Dnm1l – Dynamin-1-like protein, Mus musculus (entries 1 to 238 of 476)

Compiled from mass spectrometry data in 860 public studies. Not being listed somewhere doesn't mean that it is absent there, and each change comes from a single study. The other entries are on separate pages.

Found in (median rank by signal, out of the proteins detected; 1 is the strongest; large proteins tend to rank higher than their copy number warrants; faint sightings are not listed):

• spinal cord stem cell cultures	#150 of 4900 (1 study)
• prefrontal cortex	#160 of 5600 (4 studies, 130 to 3200)
• thalamus	#160 of 5200 (2 studies, 140 to 190)
• mixed forebrain culture	#150 of 3300 (1 study)
• cultured hippocampal neurons	#180 of 4400 (1 study)
• midbrain	#200 of 5100 (1 study)
• spinal cord neural stem cells	#220 of 5400 (1 study)
• late 2-cell embryo	#220 of 5200 (2 studies, 160 to 280)
• ventral tegmental area	#180 of 3200 (1 study)
• diaphragm	#260 of 6100 (1 study)
• corpus callosum	#240 of 5100 (2 studies, 180 to 300)
• embryo head	#300 of 7400 (1 study)
• late 1-cell embryo	#250 of 5200 (2 studies, 180 to 330)
• cerebral cortex	#240 of 4400 (16 studies, middle half 190 to 360)
• hippocampus	#230 of 4000 (47 studies, middle half 170 to 330)
• 8-cell embryo	#160 of 1900 (4 studies, 150 to 190)
• forebrain	#260 of 4700 (2 studies, 210 to 300)
• frontal cortex	#250 of 4200 (3 studies, 180 to 460)
• morula	#190 of 2400 (4 studies, 170 to 1000)
• brain	#260 of 4400 (48 studies, middle half 170 to 420)
• 4-cell embryo	#160 of 1700 (4 studies, 160 to 190)
• cortex	#230 of 3400 (4 studies, 190 to 620)
• cortical neurons (Mus musculus with West Nile virus)	#280 of 4800 (1 study)
• striatum	#270 of 4700 (11 studies, middle half 200 to 350)
• 2-cell embryo	#180 of 1800 (2 studies)
• MII oocytes	#250 of 3800 (4 studies, 170 to 360)
• cortico-hippocampal neurons	#250 of 3800 (1 study)
• left atrium	#300 of 5300 (2 studies)
• right atrium	#310 of 5500 (2 studies, 300 to 320)
• activated CD4+ T cells	#290 of 4600 (2 studies, 240 to 340)
• mini-oocytes	#340 of 6000 (1 study)
• B16-F10 cells	#370 of 7400 (1 study)
• muscle	#270 of 3500 (3 studies, 220 to 390)
• 1-cell embryo	#200 of 2000 (2 studies, 200 to 210)
• nucleus accumbens	#190 of 1700 (4 studies, 150 to 260)
• cortical astrocytes	#380 of 6500 (1 study)
• hippocampal neurons	#400 of 7300 (2 studies, 350 to 460)
• medial prefrontal cortex	#230 of 2400 (1 study)
• hypothalamus	#300 of 3900 (9 studies, middle half 220 to 310)
• metaphase II oocytes	#200 of 1600 (1 study)
• motor cortex	#230 of 2100 (1 study)
• germinal vesicle oocytes	#310 of 3800 (2 studies, 210 to 400)
• cortical neurons	#350 of 4900 (9 studies, middle half 270 to 540)
• medial forebrain bundle	#200 of 1500 (1 study)
• full-grown oocytes	#290 of 3200 (2 studies, 270 to 320)
• MH22a cells	#420 of 6300 (1 study)
• iKras PDAC cells	#380 of 5100 (1 study)
• ventral mesencephalon	#200 of 1500 (1 study)
• ML-1 cells	#440 of 7000 (1 study)
• primary neurons	#380 of 5000 (2 studies, 370 to 380)
• lens fiber cells	#260 of 2300 (1 study)
• NSC-34 cells	#440 of 6300 (1 study)
• liver sinusoidal endothelial cells	#450 of 6500 (1 study)
• LM3 cells	#430 of 5800 (1 study)
• caudate putamen	#220 of 1500 (1 study)
• plantaris muscle	#100 of 300 (1 study)
• suprachiasmatic nucleus	#220 of 1500 (1 study)
• dorsal root ganglion	#520 of 7900 (3 studies, 440 to 580)
• right ventricle	#410 of 4800 (4 studies, 300 to 790)
• quadriceps muscle	#330 of 3100 (3 studies, 300 to 620)
• embryo	#440 of 5400 (2 studies, 210 to 670)
• left ventricle	#430 of 4700 (6 studies, 300 to 630)
• spermatocytes	#520 of 7000 (1 study)
• oocytes	#290 of 2000 (8 studies, middle half 230 to 360)
• neural retina	#520 of 6200 (2 studies, 380 to 660)
• dentate gyrus	#420 of 3800 (2 studies, 310 to 520)
• NCU10K cells	#410 of 3600 (1 study)
• bEnd.3 cells	#500 of 5300 (2 studies, 350 to 640)
• heart infarct border zone	#370 of 2900 (1 study)
• fibroblasts	#550 of 6400 (2 studies, 480 to 630)
• LLC cells	#510 of 5500 (1 study)
• oocytes and preimplantation embryos	#360 of 2600 (1 study)
• heart	#410 of 3400 (37 studies, middle half 340 to 580)
• naive CD4+ T cells	#420 of 3500 (4 studies, 360 to 1100)
• skin fibroblasts	#530 of 5400 (1 study)
• cardiomyocytes	#310 of 1800 (3 studies, 280 to 330)
• distal colon	#560 of 6000 (1 study)
• gastruloids	#520 of 5000 (1 study)
• B16 cells	#550 of 5600 (1 study)
• rectus femoris muscle	#380 of 2700 (1 study)
• proximal colon	#590 of 5900 (1 study)
• blastocyst	#500 of 4200 (5 studies, 320 to 650)
• circle of Willis	#490 of 4000 (1 study)
• lung fibroblasts	#650 of 7100 (1 study)
• peripheral nerve	#420 of 2900 (1 study)
• cerebellum	#460 of 3500 (12 studies, middle half 380 to 620)
• Th2 cells	#670 of 7200 (2 studies, 240 to 1100)
• neocortex	#570 of 5100 (1 study)
• middle cerebral artery	#260 of 1100 (1 study)
• brainstem	#560 of 5000 (2 studies, 530 to 590)
• heart left ventricle	#380 of 2200 (7 studies, 180 to 480)
• hippocampal slice culture	#350 of 1800 (1 study)
• blood progenitor cells	#770 of 8300 (1 study)
• Purkinje cells	#440 of 2600 (1 study)
• triceps brachii muscle	#380 of 2000 (1 study)
• hippocampal CA pyramidal cell layer	#530 of 3800 (1 study)
• extensor digitorum longus muscle	#500 of 3400 (2 studies, 470 to 530)
• blood basophils	#520 of 3700 (1 study)
• posterior presomitic mesoderm	#760 of 7400 (1 study)
• CLU177 cells	#570 of 4100 (1 study)
• lymph node T cells	#750 of 7000 (1 study)
• lens	#500 of 3100 (2 studies, 440 to 560)
• liver endothelial cells	#580 of 4100 (1 study)
• anterior presomitic mesoderm	#790 of 7500 (1 study)
• lung tumor	#640 of 5000 (2 studies, 560 to 730)
• somites	#790 of 7500 (1 study)
• Th17 cells	#620 of 4600 (2 studies, 450 to 790)
• Neuro-2a cells	#770 of 6900 (3 studies, 700 to 1800)
• soleus muscle	#560 of 3500 (8 studies, middle half 500 to 650)
• reprogrammed hepatocytes	#580 of 3800 (1 study)
• colon epithelium (Mus musculus with Citrobacter rodentium)	#750 of 6300 (1 study)
• dentate gyrus granule cell layer	#590 of 3700 (1 study)
• immortalized macrophages	#690 of 4900 (1 study)
• glomeruli	#970 of 9700 (1 study)
• neural progenitor cells	#680 of 4600 (2 studies, 480 to 870)
• spinal cord	#570 of 3300 (6 studies, 210 to 760)
• induced regulatory T cells	#620 of 3800 (1 study)
• skeletal muscle	#580 of 3300 (15 studies, middle half 480 to 810)
• embryonic cerebral cortex	#790 of 6200 (2 studies, 750 to 830)
• colon epithelial cells	#700 of 4700 (5 studies, 500 to 1300)
• tibialis anterior muscle	#460 of 2000 (3 studies, 420 to 500)
• activated B cells	#920 of 7800 (2 studies, 830 to 1000)
• RAW264.7 cells	#760 of 5100 (4 studies, 510 to 1200)
• forepaw	#630 of 3500 (1 study)
• tenocytes	#850 of 6200 (1 study)
• activated splenocytes	#770 of 5000 (1 study)
• Ba/F3 cells	#770 of 4900 (3 studies, 640 to 900)
• cortical cultures (Mus musculus with Human alphaherpesvirus 1)	#700 of 4100 (1 study)
• colon (Mus musculus with Citrobacter rodentium)	#760 of 4700 (1 study)
• podocytes	#820 of 5500 (2 studies, 740 to 900)
• head	#840 of 5800 (1 study)
• cardiac outflow tract	#880 of 6200 (1 study)
• MEF cells	#800 of 5100 (1 study)
• kidney glomerulus	#1100 of 8800 (1 study)
• gastric epithelial cells	#750 of 4400 (1 study)
• cardiac endothelial cells	#520 of 2100 (1 study)
• preosteoclasts	#840 of 5600 (1 study)
• NIH-3T3 cells	#770 of 4600 (8 studies, middle half 420 to 1100)
• mast cells	#930 of 6600 (1 study)
• thoracic aorta	#1000 of 7900 (1 study)
• brown adipose tissue	#720 of 3800 (12 studies, middle half 530 to 790)
• ovary	#970 of 6900 (2 studies, 860 to 1100)
• spleen T cells	#680 of 3300 (1 study)
• muscle-tendon junction	#690 of 3400 (1 study)
• gastrocnemius muscle	#620 of 2700 (7 studies, 270 to 710)
• spleen B cells	#920 of 5900 (2 studies, 870 to 970)
• embryonic stem cells	#840 of 4900 (26 studies, middle half 600 to 1300)
• GT1-7 cells	#730 of 3700 (1 study)
• hematopoietic stem cells	#860 of 5100 (2 studies, 630 to 1100)
• spermatogonia	#930 of 5900 (2 studies, 900 to 960)
• immortalized bone marrow-derived macrophages	#810 of 4400 (5 studies, 640 to 1900)
• submandibular gland	#760 of 3900 (1 study)
• N9 microglia	#980 of 6300 (1 study)
• thymus	#1100 of 7800 (3 studies, 880 to 1500)
• Hoxb8-FL cells	#630 of 2600 (1 study)
• pericytes	#880 of 5000 (1 study)
• B cells	#970 of 6000 (3 studies, 810 to 1400)
• cytotoxic T cells	#1000 of 6600 (5 studies, 900 to 1000)
• mIMCD-3 cells	#890 of 5100 (2 studies)
• C2C12 cells	#980 of 6100 (2 studies, 840 to 1100)
• retinal progenitor cells	#870 of 4700 (1 study)
• kidney tubules	#980 of 6100 (2 studies, 930 to 1000)
• forebrain excitatory neurons	#860 of 4700 (1 study)
• CGR8 cells	#980 of 6000 (1 study)
• intestine	#1100 of 7600 (3 studies, 440 to 1200)
• retina	#710 of 3100 (15 studies, middle half 540 to 1100)
• adipose tissue	#1000 of 6500 (1 study)
• skeletal muscle fibers	#530 of 1700 (2 studies, 430 to 640)
• γδT17 cells	#1000 of 6100 (1 study)
• alveolar type 2 cells	#810 of 3700 (1 study)
• muscle satellite cells	#690 of 2700 (1 study)
• TtT/GF cells	#590 of 2000 (1 study)
• back skin	#800 of 3600 (1 study)
• pluripotent stem cells	#1100 of 7000 (1 study)
• small mesenteric artery	#440 of 1100 (1 study)
• cortical cultures	#710 of 2700 (2 studies, 670 to 740)
• ileum	#850 of 3800 (2 studies, 790 to 910)
• IMG microglial cells	#1200 of 7700 (2 studies, 1100 to 1300)
• intestinal organoids	#930 of 4600 (3 studies, 780 to 970)
• testis	#1000 of 5500 (8 studies, middle half 720 to 1200)
• spleen	#1100 of 6300 (12 studies, middle half 760 to 1400)
• tendon	#760 of 3000 (2 studies, 460 to 1100)
• round spermatids	#1100 of 6100 (2 studies, 780 to 1400)
• BV-2 cells	#1100 of 6000 (5 studies, 760 to 1500)
• reticulocytes	#640 of 2000 (1 study)
• bone marrow-derived macrophages	#1000 of 5100 (11 studies, middle half 780 to 1400)
• cortical thymic epithelial cells	#770 of 2900 (1 study)
• inhibitory forebrain neurons	#880 of 3800 (1 study)
• spinal cord macrophages	#1300 of 8400 (1 study)
• granulosa cells	#830 of 3200 (1 study)
• dendritic cells	#350 of 560 (1 study)
• preCFU-E bone marrow progenitors	#990 of 4400 (1 study)
• sublingual gland	#930 of 3900 (1 study)
• jejunum	#1000 of 4500 (4 studies, 670 to 3000)
• muscle stem cells	#1200 of 5900 (2 studies, 960 to 1300)
• calvarial osteoblasts	#1000 of 4800 (1 study)
• E0771 cells	#1200 of 6000 (1 study)
• olfactory bulb	#1100 of 5200 (2 studies, 180 to 2000)
• preMegE bone marrow progenitors	#980 of 4200 (1 study)
• kidney	#1100 of 5100 (27 studies, middle half 820 to 1200)
• hepatocellular carcinoma tumor	#500 of 1100 (1 study)
• flexor digitorum brevis muscle	#620 of 1700 (1 study)
• lymph node fibroblastic reticular cells	#800 of 2800 (1 study)
• sciatic nerve	#1100 of 5500 (6 studies, 250 to 1400)
• MPC3 cells	#770 of 2500 (1 study)
• neural stem cells	#920 of 3600 (4 studies, 340 to 1200)
• cecum	#1000 of 4200 (1 study)
• bone marrow pro/pre-B cells	#1000 of 4200 (1 study)
• osteoclasts	#910 of 3400 (1 study)
• CD4+ T cells	#1300 of 7100 (7 studies, 740 to 2100)
• brain endothelial cells	#1000 of 4300 (5 studies, 840 to 1700)
• glomerular endothelial cells	#990 of 4000 (1 study)
• blood myeloid cells	#1200 of 6000 (1 study)
• stomach	#1400 of 7700 (3 studies, 1200 to 1500)
• epididymal white adipose tissue	#1200 of 5500 (4 studies, 500 to 1300)
• embryonic fibroblasts	#1100 of 4800 (26 studies, middle half 620 to 1500)
• RAW264.7 cells (Mus musculus with Streptococcus suis)	#840 of 2800 (1 study)
• naive CD8+ T cells	#1100 of 4700 (2 studies, 870 to 1300)
• primary myoblasts	#1100 of 5000 (2 studies, 1100 to 1200)
• pancreatic epithelial cells	#1200 of 5400 (1 study)
• MutuDC cells	#1300 of 6400 (1 study)
• liver	#1100 of 4800 (88 studies, middle half 820 to 1400)
• paw skin	#1300 of 6900 (2 studies, 1200 to 1400)
• Pfa1 cells	#1000 of 4100 (1 study)
• colon	#950 of 3400 (11 studies, middle half 800 to 1200)
• macrophages	#1200 of 5500 (2 studies)
• mesangial cells	#960 of 3500 (1 study)
• aortic arch	#720 of 1900 (2 studies, 370 to 1100)
• pancreatic islets	#1200 of 5700 (6 studies, 710 to 2200)
• AML cells	#1200 of 5600 (1 study)
• CT26 cells	#760 of 2100 (1 study)
• femur	#1300 of 6200 (1 study)
• natural killer cells	#1100 of 4600 (2 studies, 1000 to 1300)
• subcutaneous adipose tissue	#1300 of 6200 (2 studies, 780 to 1900)
• bone marrow neutrophils	#1100 of 4000 (3 studies, 1000 to 1800)
• visceral adipose tissue	#1400 of 6300 (2 studies, 890 to 1800)
• subcutaneous white adipose tissue	#1300 of 6100 (3 studies, 860 to 1900)
• Hepa 1-6 cells	#1500 of 7800 (1 study)